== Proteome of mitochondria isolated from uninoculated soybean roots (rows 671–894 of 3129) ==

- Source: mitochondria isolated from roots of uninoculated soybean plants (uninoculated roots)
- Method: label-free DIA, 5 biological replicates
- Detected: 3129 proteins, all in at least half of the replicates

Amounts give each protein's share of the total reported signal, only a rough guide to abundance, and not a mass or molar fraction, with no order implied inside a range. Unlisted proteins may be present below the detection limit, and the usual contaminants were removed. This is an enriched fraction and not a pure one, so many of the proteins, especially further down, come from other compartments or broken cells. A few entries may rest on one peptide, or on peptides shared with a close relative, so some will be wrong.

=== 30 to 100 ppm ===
A4KA45 (Profilin-4) from Corylus avellana: annotated in: cytoplasm and cytoskeleton; AAE1 (Butanoate--CoA ligase AAE1) from Arabidopsis thaliana: annotated in: peroxisome; AAE13 (Malonate--CoA ligase) from Arabidopsis thaliana: annotated in: cytoplasm and nucleus; AAE5 (Probable acyl-activating enzyme 5, peroxisomal) from Arabidopsis thaliana: annotated in: peroxisome; AAO (L-ascorbate oxidase) from Nicotiana tabacum: annotated in: secreted; AAT-1 (Aspartate aminotransferase 1) from Medicago sativa: annotated in: cytoplasm; ABCB25 (ABC transporter B family member 25) from Oryza sativa: annotated in: vacuole; ABCF1 (ABC transporter F family member 1) from Arabidopsis thaliana; ACLB-1 (ATP-citrate synthase beta chain protein 1) from Arabidopsis thaliana: annotated in: cytoplasm and cytosol; ACS (Acetyl-coenzyme A synthetase, chloroplastic/glyoxysomal) from Arabidopsis thaliana: annotated in: plastid and chloroplast; ACX2 (Acyl-coenzyme A oxidase 2, peroxisomal) from Arabidopsis thaliana: annotated in: peroxisome; ACX4 (Acyl-coenzyme A oxidase 4, peroxisomal) from Arabidopsis thaliana: annotated in: glyoxysome and peroxisome; AG118 (Acetylornithine aminotransferase, mitochondrial) from Alnus glutinosa: annotated in: mitochondrion; ALPHA-ADR (AP-2 complex subunit alpha-1) from Arabidopsis thaliana: annotated in: membrane and coated pit.
ANN3 (Annexin D3) from Arabidopsis thaliana; ANN5 (Annexin D5) from Arabidopsis thaliana; APX1 (L-ascorbate peroxidase, cytosolic) from Pisum sativum: annotated in: cytoplasm; ARL8A (ADP-ribosylation factor-like protein 8a) from Arabidopsis thaliana: annotated in: late endosome membrane and lysosome; At1g02370 (Pentatricopeptide repeat-containing protein At1g02370, mitochondrial) from Arabidopsis thaliana: annotated in: mitochondrion; At1g04430 (Probable methyltransferase PMT8) from Arabidopsis thaliana: annotated in: Golgi; At1g05150 (Uncharacterized TPR repeat-containing protein At1g05150) from Arabidopsis thaliana; At1g09620 (Leucine--tRNA ligase, cytoplasmic) from Arabidopsis thaliana: annotated in: cytoplasm and cytosol; At1g20050 (Probable 3-beta-hydroxysteroid-Delta(8),Delta(7)-isomerase) from Arabidopsis thaliana: annotated in: endoplasmic reticulum; At1g29880 (Glycine--tRNA ligase, mitochondrial 1) from Arabidopsis thaliana: annotated in: mitochondrion and cytoplasm; At1g31850 (Probable methyltransferase PMT20) from Arabidopsis thaliana: annotated in: Golgi; At1g48100 (Polygalacturonase At1g48100) from Arabidopsis thaliana: annotated in: secreted and cell wall; At1g52360 (Coatomer subunit beta'-2) from Arabidopsis thaliana: annotated in: cytoplasm and Golgi; At1g65010 (Putative WEB family protein At1g65010, chloroplastic) from Arabidopsis thaliana: annotated in: plastid and chloroplast.
At1g67280 (Probable lactoylglutathione lyase, chloroplastic) from Arabidopsis thaliana: annotated in: plastid and chloroplast; At2g19940 (Probable N-acetyl-gamma-glutamyl-phosphate reductase, chloroplastic) from Arabidopsis thaliana: annotated in: plastid and chloroplast; At2g20760 (Clathrin light chain 1) from Arabidopsis thaliana: annotated in: cytoplasmic vesicle membrane and membrane; At2g35010 (Thioredoxin O1, mitochondrial) from Arabidopsis thaliana: annotated in: mitochondrion; At2g40240 (Pentatricopeptide repeat-containing protein At2g40240, mitochondrial) from Arabidopsis thaliana: annotated in: mitochondrion; At3g11710 (Lysine--tRNA ligase, cytoplasmic) from Arabidopsis thaliana: annotated in: cytoplasm and cytosol; At3g13620 (Probable polyamine transporter At3g13620) from Arabidopsis thaliana: annotated in: cell membrane; At3g22104 (BTB/POZ domain-containing protein At3g22104) from Arabidopsis thaliana; At3g48250 (Pentatricopeptide repeat-containing protein At3g48250, chloroplastic) from Arabidopsis thaliana: annotated in: plastid and chloroplast; At3g58140 (Phenylalanine--tRNA ligase, chloroplastic/mitochondrial) from Arabidopsis thaliana: annotated in: plastid and chloroplast; At4g08330 (Uncharacterized protein At4g08330, chloroplastic) from Arabidopsis thaliana: annotated in: plastid and chloroplast; At4g12980 (Cytochrome b561 and DOMON domain-containing protein At4g12980) from Arabidopsis thaliana: annotated in: membrane; At4g17560 (Large ribosomal subunit protein bL19cz) from Arabidopsis thaliana: annotated in: plastid and chloroplast; At4g20930 (Probable 3-hydroxyisobutyrate dehydrogenase, mitochondrial) from Arabidopsis thaliana: annotated in: mitochondrion.
At4g24830 (Argininosuccinate synthase, chloroplastic) from Arabidopsis thaliana: annotated in: plastid and chloroplast; At4g33760 (Aspartate--tRNA ligase, chloroplastic/mitochondrial) from Arabidopsis thaliana: annotated in: plastid and chloroplast; At4g34450 (Coatomer subunit gamma) from Arabidopsis thaliana: annotated in: cytoplasm and Golgi; At5g19370 (Rhodanese-like/PpiC domain-containing protein 12, chloroplastic) from Arabidopsis thaliana: annotated in: plastid and chloroplast; At5g19510 (Elongation factor 1-beta 2) from Arabidopsis thaliana; At5g48970 (Mitochondrial thiamine diphosphate carrier 2) from Arabidopsis thaliana: annotated in: mitochondrion; ATJ15 (Chaperone protein dnaJ 15) from Arabidopsis thaliana: annotated in: cytoplasm and cytoskeleton; BETAC-AD (Beta-adaptin-like protein C) from Arabidopsis thaliana: annotated in: Golgi and cytoplasmic vesicle; BG (Basic 7S globulin) from Glycine max; BIO3-BIO1 (Bifunctional dethiobiotin synthetase/7,8-diamino-pelargonic acid aminotransferase, mitochondrial) from Arabidopsis thaliana: annotated in: mitochondrion; BP80 (Vacuolar-sorting receptor 1) from Pisum sativum: annotated in: membrane and Golgi; BPG2 (GTP-binding protein BRASSINAZOLE INSENSITIVE PALE GREEN 2, chloroplastic) from Arabidopsis thaliana: annotated in: plastid and chloroplast; BSK8 (Serine/threonine-protein kinase BSK8) from Arabidopsis thaliana: annotated in: cell membrane; CALS9 (Callose synthase 9) from Arabidopsis thaliana: annotated in: cell membrane.
CB5-A (Cytochrome b5 isoform A) from Arabidopsis thaliana: annotated in: plastid and chloroplast; CCD1 (Carotenoid 9,10(9',10')-cleavage dioxygenase 1) from Phaseolus vulgaris; CEQORH (Chloroplast envelope quinone oxidoreductase homolog) from Arabidopsis thaliana: annotated in: plastid and chloroplast; CHI1B2 (Chalcone--flavanone isomerase 1B-2) from Glycine max; CLPP4 (ATP-dependent Clp protease proteolytic subunit 4, chloroplastic) from Arabidopsis thaliana: annotated in: plastid and chloroplast; CML13 (Probable calcium-binding protein CML13) from Arabidopsis thaliana; COAE (Dephospho-CoA kinase) from Arabidopsis thaliana: annotated in: peroxisome; COQ5 (2-methoxy-6-polyprenyl-1,4-benzoquinol methylase, mitochondrial) from Oryza sativa: annotated in: mitochondrion; COX1 (Cytochrome c oxidase subunit 1) from Glycine max: annotated in: mitochondrion; COX3 (Cytochrome c oxidase subunit 3) from Glycine max: annotated in: mitochondrion; CSE (Caffeoylshikimate esterase) from Arabidopsis thaliana: annotated in: cell membrane; CSLG2 (Cellulose synthase-like protein G2) from Arabidopsis thaliana: annotated in: Golgi; CTR1 (Serine/threonine-protein kinase CTR1) from Arabidopsis thaliana; CYP21-4 (Peptidyl-prolyl cis-trans isomerase CYP21-4) from Arabidopsis thaliana: annotated in: membrane.
CYP82A3 (Cytochrome P450 82A3) from Glycine max: annotated in: membrane; CYTB5-E (Cytochrome b5 isoform E) from Arabidopsis thaliana: annotated in: cell membrane and endoplasmic reticulum; DEGP10 (Protease Do-like 10, mitochondrial) from Arabidopsis thaliana: annotated in: mitochondrion; DER2.2 (Derlin-2.2) from Arabidopsis thaliana: annotated in: endoplasmic reticulum; DET2 (Steroid 5-alpha-reductase DET2) from Gossypium hirsutum: annotated in: membrane; DHAD (Dihydroxy-acid dehydratase, chloroplastic) from Arabidopsis thaliana: annotated in: plastid and chloroplast; DHFS (Dihydrofolate synthetase) from Arabidopsis thaliana: annotated in: mitochondrion; DHPS1 (4-hydroxy-tetrahydrodipicolinate synthase, chloroplastic) from Glycine max: annotated in: plastid and chloroplast; DIR19 (Dirigent protein 19) from Arabidopsis thaliana: annotated in: secreted and extracellular space; DMP2 (Protein DMP2) from Arabidopsis thaliana: annotated in: endoplasmic reticulum and vacuole; DRG2 (Developmentally-regulated G-protein 2) from Arabidopsis thaliana: annotated in: cytoplasm; DRP1C (Phragmoplastin DRP1C) from Arabidopsis thaliana: annotated in: cytoplasm and cytoskeleton; DTX40 (Protein DETOXIFICATION 40) from Arabidopsis thaliana: annotated in: vacuole; EBP1 (ERBB-3 BINDING PROTEIN 1) from Solanum tuberosum: annotated in: nucleus.
ECI1 (Enoyl-CoA delta isomerase 1, peroxisomal) from Arabidopsis thaliana: annotated in: peroxisome; EMB2768 (Tyrosine--tRNA ligase, chloroplastic/mitochondrial) from Arabidopsis thaliana: annotated in: plastid and chloroplast; EMB3003 (Dihydrolipoyllysine-residue acetyltransferase component 5 of pyruvate dehydrogenase complex, chloroplastic) from Arabidopsis thaliana: annotated in: plastid and chloroplast; EMB3004 (Bifunctional 3-dehydroquinate dehydratase/shikimate dehydrogenase, chloroplastic) from Arabidopsis thaliana: annotated in: plastid and chloroplast; ENODL13 (Early nodulin-like protein 13) from Arabidopsis thaliana: annotated in: cell membrane; ETFB (Electron transfer flavoprotein subunit beta, mitochondrial) from Arabidopsis thaliana: annotated in: mitochondrion; FH (Frataxin, mitochondrial) from Arabidopsis thaliana: annotated in: mitochondrion; GAD4 (Glutamate decarboxylase 4) from Arabidopsis thaliana; GAPC (Glyceraldehyde-3-phosphate dehydrogenase, cytosolic) from Petunia hybrida: annotated in: cytoplasm; GAPN (NADP-dependent glyceraldehyde-3-phosphate dehydrogenase) from Pisum sativum: annotated in: cytoplasm; GAT1 (GABA transporter 1) from Arabidopsis thaliana: annotated in: cell membrane; GATA (Glutamyl-tRNA(Gln) amidotransferase subunit A, chloroplastic/mitochondrial) from Vitis vinifera: annotated in: mitochondrion and plastid; GATB (Glutamyl-tRNA(Gln) amidotransferase subunit B, chloroplastic/mitochondrial) from Ricinus communis: annotated in: mitochondrion and plastid; GDPDL1 (Glycerophosphodiester phosphodiesterase GDPDL1) from Arabidopsis thaliana: annotated in: cell membrane.
GLB1 (Nitrogen regulatory protein P-II homolog) from Arabidopsis thaliana: annotated in: plastid and chloroplast; GLX2-4 (Probable hydroxyacylglutathione hydrolase 2, chloroplastic) from Arabidopsis thaliana: annotated in: plastid and chloroplast; GR (Glutathione reductase, chloroplastic) from Glycine max: annotated in: plastid and chloroplast; GULLO3 (L-gulonolactone oxidase 3) from Arabidopsis thaliana: annotated in: vacuole; GULLO6 (Probable L-gulonolactone oxidase 6) from Arabidopsis thaliana; HCF101 (Fe-S cluster assembly factor HCF101, chloroplastic) from Arabidopsis thaliana: annotated in: plastid and chloroplast; HIR4 (Hypersensitive-induced response protein 4) from Arabidopsis thaliana: annotated in: cell membrane; HLP (Large ribosomal subunit protein uL14mz) from Arabidopsis thaliana: annotated in: mitochondrion; HSP26-A (Probable glutathione S-transferase) from Glycine max; HSP70-17 (Heat shock 70 kDa protein 17) from Arabidopsis thaliana: annotated in: endoplasmic reticulum; HSR201 (Benzyl alcohol O-benzoyltransferase) from Nicotiana tabacum; IDH1 (Isocitrate dehydrogenase [NADP]) from Glycine max: annotated in: cytoplasm; IIL1 (3-isopropylmalate dehydratase large subunit, chloroplastic) from Arabidopsis thaliana: annotated in: plastid and chloroplast; ILR3 (Transcription factor ILR3) from Arabidopsis thaliana: annotated in: nucleus.
IMPA2 (Importin subunit alpha-2) from Arabidopsis thaliana: annotated in: nucleus; IOS1 (LRR receptor-like serine/threonine-protein kinase IOS1) from Arabidopsis thaliana: annotated in: cell membrane; KEA2 (K(+) efflux antiporter 2, chloroplastic) from Arabidopsis thaliana: annotated in: plastid and chloroplast; KLCR2 (Protein KINESIN LIGHT CHAIN-RELATED 2) from Arabidopsis thaliana; LACS6 (Long chain acyl-CoA synthetase 6, peroxisomal) from Arabidopsis thaliana: annotated in: peroxisome and glyoxysome membrane; LACS8 (Long chain acyl-CoA synthetase 8) from Arabidopsis thaliana; LOX5 (Linoleate 9S-lipoxygenase 5) from Arabidopsis thaliana; LRX4 (Leucine-rich repeat extensin-like protein 4) from Arabidopsis thaliana: annotated in: secreted and cell wall; LYK4 (LysM domain receptor-like kinase 4) from Arabidopsis thaliana: annotated in: cell membrane; MCU2 (Calcium uniporter protein 2, mitochondrial) from Arabidopsis thaliana: annotated in: mitochondrion; MEBL (Membrane protein of ER body-like protein) from Arabidopsis thaliana: annotated in: endoplasmic reticulum; MYOB2 (Myosin-binding protein 2) from Arabidopsis thaliana: annotated in: endomembrane system; MYOB3 (Myosin-binding protein 3) from Arabidopsis thaliana: annotated in: membrane; NDT2 (Nicotinamide adenine dinucleotide transporter 2, mitochondrial) from Arabidopsis thaliana: annotated in: mitochondrion.
NRT3.1 (High-affinity nitrate transporter 3.1) from Arabidopsis thaliana: annotated in: cell membrane; NTR2 (Thioredoxin reductase 2) from Arabidopsis thaliana: annotated in: cytoplasm and mitochondrion; OEP21 (Outer envelope pore protein 21, chloroplastic) from Pisum sativum: annotated in: plastid and etioplast membrane; OEP37 (Outer envelope pore protein 37, chloroplastic) from Pisum sativum: annotated in: plastid and chloroplast; OsI_35105 (Pyruvate kinase 1, cytosolic) from Oryza sativa: annotated in: cytoplasm and cytosol; OST1B (Dolichyl-diphosphooligosaccharide--protein glycosyltransferase subunit 1B) from Arabidopsis thaliana: annotated in: endoplasmic reticulum; P04771 (Glutamine synthetase PR-2) from Phaseolus vulgaris: annotated in: cytoplasm; P14009 (14 kDa proline-rich protein DC2.15) from Daucus carota: annotated in: membrane; P24099 (Glutamine synthetase cytosolic isozyme 1) from Glycine max: annotated in: cytoplasm; P35135 (Ubiquitin-conjugating enzyme E2-17 kDa) from Solanum lycopersicum; P37116 (NADPH--cytochrome P450 reductase) from Vigna radiata: annotated in: endoplasmic reticulum; P46519 (Desiccation protectant protein Lea14 homolog) from Glycine max; P52581 (Isoflavone reductase homolog) from Lupinus albus; P53800 (Squalene synthase) from Nicotiana benthamiana: annotated in: endoplasmic reticulum.
P55844 (Large ribosomal subunit protein eL14) from Pisum sativum; P93324 (Isoliquiritigenin 2'-O-methyltransferase) from Medicago sativa; PAB8 (Polyadenylate-binding protein 8) from Arabidopsis thaliana: annotated in: cytoplasm and nucleus; PAL1 (Phenylalanine ammonia-lyase) from Trifolium subterraneum: annotated in: cytoplasm; PAP1 (Probable inactive purple acid phosphatase 1) from Arabidopsis thaliana: annotated in: secreted; PCMP-H66 (Pentatricopeptide repeat-containing protein At2g15690, mitochondrial) from Arabidopsis thaliana: annotated in: mitochondrion; PDIL5-2 (Protein disulfide-isomerase 5-2) from Arabidopsis thaliana: annotated in: membrane; PECS-2.1 (Pectinesterase 2) from Citrus sinensis: annotated in: secreted and cell wall; PECT1 (Ethanolamine-phosphate cytidylyltransferase) from Arabidopsis thaliana: annotated in: mitochondrion; PGM1 (Phosphoglucomutase, cytoplasmic) from Pisum sativum: annotated in: cytoplasm; PKP2 (Plastidial pyruvate kinase 2) from Arabidopsis thaliana: annotated in: plastid and chloroplast; PMD1 (Peroxisomal and mitochondrial division factor 1) from Arabidopsis thaliana: annotated in: peroxisome and mitochondrion; PME18 (Pectinesterase/pectinesterase inhibitor 18) from Arabidopsis thaliana: annotated in: secreted and cell wall; PME41 (Probable pectinesterase/pectinesterase inhibitor 41) from Arabidopsis thaliana: annotated in: secreted and cell wall.
PNC1 (Peroxisomal adenine nucleotide carrier 1) from Glycine max: annotated in: peroxisome; PNM1 (Small ribosomal subunit protein mL104 (rPPR9)) from Arabidopsis thaliana: annotated in: mitochondrion and nucleus; PP16-2 (16 kDa phloem protein 2) from Arabidopsis thaliana; PPC16 (Phosphoenolpyruvate carboxylase, housekeeping isozyme) from Glycine max: annotated in: cytoplasm; PRP3 (Proline-rich protein 3) from Arabidopsis thaliana: annotated in: secreted and cell wall; PURA2 (Adenylosuccinate synthetase 2, chloroplastic) from Ricinus communis: annotated in: plastid and chloroplast; PURU1 (Formyltetrahydrofolate deformylase 1, mitochondrial) from Arabidopsis thaliana: annotated in: mitochondrion; PVA42 (Vesicle-associated protein 4-2) from Arabidopsis thaliana; PYD1 (Dihydropyrimidine dehydrogenase (NADP(+)), chloroplastic) from Arabidopsis thaliana: annotated in: plastid and chloroplast; Q04647 (Probable cytochrome c biosynthesis protein) from Daucus carota: annotated in: mitochondrion; Q40977 (Monodehydroascorbate reductase) from Pisum sativum: annotated in: cytoplasm; RAB11A (Ras-related protein Rab11A) from Lotus japonicus: annotated in: cell membrane; RABA1F (Ras-related protein RABA1f) from Arabidopsis thaliana: annotated in: cell membrane; RABE1C (Ras-related protein RABE1c) from Arabidopsis thaliana: annotated in: Golgi and cell membrane.
RAP (Aspartic proteinase) from Oryza sativa: annotated in: vacuole; RCOM_0855130 (Translation factor GUF1 homolog, mitochondrial) from Ricinus communis: annotated in: mitochondrion; REV3 (DNA polymerase zeta catalytic subunit) from Arabidopsis thaliana: annotated in: nucleus; RHN1 (Ras-related protein RHN1) from Nicotiana plumbaginifolia: annotated in: cell membrane; RNL (tRNA ligase 1) from Arabidopsis thaliana: annotated in: nucleus and cytoplasm; RPI3 (Probable ribose-5-phosphate isomerase 3, chloroplastic) from Arabidopsis thaliana: annotated in: plastid and chloroplast; RPK2 (LRR receptor-like serine/threonine-protein kinase RPK2) from Arabidopsis thaliana: annotated in: cell membrane; rpl12 (Large ribosomal subunit protein bL12c) from Pyropia yezoensis: annotated in: plastid and chloroplast; rpl13 (Large ribosomal subunit protein uL13c) from Porphyra purpurea: annotated in: plastid and chloroplast; RPL15 (Large ribosomal subunit protein uL15c) from Pisum sativum: annotated in: plastid and chloroplast; RPL21M (Large ribosomal subunit protein bL21m) from Arabidopsis thaliana: annotated in: mitochondrion; RPL23A (Large ribosomal subunit protein uL23) from Fritillaria agrestis; RPL24 (Large ribosomal subunit protein eL24) from Cicer arietinum: annotated in: cytoplasm; RPL27 (Large ribosomal subunit protein eL27) from Pisum sativum.
RPL32A (Large ribosomal subunit protein eL32z) from Arabidopsis thaliana; RPL35AC (Large ribosomal subunit protein eL33y) from Arabidopsis thaliana; RPL38A (Large ribosomal subunit protein eL38z/eL38y) from Arabidopsis thaliana; RPL6 (Large ribosomal subunit protein uL6m) from Marchantia polymorpha: annotated in: mitochondrion; RPS17D (Small ribosomal subunit protein eS17w) from Arabidopsis thaliana; RPS20B (Small ribosomal subunit protein uS10y) from Arabidopsis thaliana; RPS3C (Small ribosomal subunit protein uS3x) from Arabidopsis thaliana; RPS5 (Small ribosomal subunit protein uS7) from Cicer arietinum; RPT2A (26S proteasome regulatory subunit 4 homolog A) from Arabidopsis thaliana: annotated in: cytoplasm and p-body; RSZ22 (Serine/arginine-rich splicing factor RSZ22) from Arabidopsis thaliana: annotated in: nucleus and nucleolus; RTNLB1 (Reticulon-like protein B1) from Arabidopsis thaliana: annotated in: endoplasmic reticulum and cell membrane; SAR1A (Small COPII coat GTPase SAR1A) from Arabidopsis thaliana: annotated in: endoplasmic reticulum and Golgi; SECA2 (Protein translocase subunit SECA2, chloroplastic) from Arabidopsis thaliana: annotated in: plastid and chloroplast; SPS3 (Solanesyl diphosphate synthase 3, chloroplastic/mitochondrial) from Arabidopsis thaliana: annotated in: plastid and chloroplast.
SSL5 (Protein STRICTOSIDINE SYNTHASE-LIKE 5) from Arabidopsis thaliana: annotated in: vacuole; ST2 (High affinity sulfate transporter 2) from Stylosanthes hamata: annotated in: membrane; STR11 (Rhodanese-like domain-containing protein 11, chloroplastic) from Arabidopsis thaliana: annotated in: plastid and chloroplast; SUS6 (Sucrose synthase 6) from Arabidopsis thaliana: annotated in: secreted and cell wall; SYNO (Asparagine--tRNA ligase, chloroplastic/mitochondrial) from Arabidopsis thaliana: annotated in: plastid and chloroplast; SYP132 (Syntaxin-132) from Arabidopsis thaliana: annotated in: cell membrane; SYT2 (Synaptotagmin-2) from Arabidopsis thaliana: annotated in: Golgi; SYT4 (Synaptotagmin-4) from Arabidopsis thaliana: annotated in: membrane; TBL2 (Protein trichome birefringence-like 2) from Arabidopsis thaliana: annotated in: membrane; TIF3A1 (Eukaryotic translation initiation factor 3 subunit A) from Nicotiana tabacum: annotated in: cytoplasm; TIF3B1 (Eukaryotic translation initiation factor 3 subunit B) from Nicotiana tabacum: annotated in: cytoplasm; TIL (Temperature-induced lipocalin-1) from Arabidopsis thaliana: annotated in: cell membrane and cytoplasm; TIP1-3 (Aquaporin TIP1-3) from Arabidopsis thaliana: annotated in: vacuole; TMN8 (Transmembrane 9 superfamily member 8) from Arabidopsis thaliana: annotated in: endosome membrane and Golgi.
TOC34 (Translocase of chloroplast 34) from Pisum sativum: annotated in: plastid and chloroplast; TOC64 (Translocon at the outer membrane of chloroplasts 64) from Pisum sativum: annotated in: plastid and chloroplast; TPP2 (Probable thylakoidal processing peptidase 2, chloroplastic) from Arabidopsis thaliana: annotated in: plastid and chloroplast; TSN1 (Ribonuclease TUDOR 1) from Arabidopsis thaliana: annotated in: cytoplasm and cytoplasmic granule; tufA (Elongation factor Tu, chloroplastic) from Cyanidium caldarium: annotated in: plastid and chloroplast; TYW1 (S-adenosyl-L-methionine-dependent tRNA 4-demethylwyosine synthase) from Arabidopsis thaliana; UAH (Ureidoglycolate hydrolase) from Arabidopsis thaliana: annotated in: endoplasmic reticulum; UGD1 (UDP-glucose 6-dehydrogenase 1) from Glycine max; UGLYAH ((S)-ureidoglycine aminohydrolase) from Arabidopsis thaliana: annotated in: endoplasmic reticulum; VATE (V-type proton ATPase subunit E) from Citrus limon; VHA-d2 (V-type proton ATPase subunit d2) from Arabidopsis thaliana: annotated in: vacuole; VHA-F (V-type proton ATPase subunit F) from Arabidopsis thaliana: annotated in: vacuole; VHA-G1 (V-type proton ATPase subunit G1) from Arabidopsis thaliana: annotated in: cell membrane and vacuole; XYLT (Beta-1,2-xylosyltransferase) from Arabidopsis thaliana: annotated in: Golgi.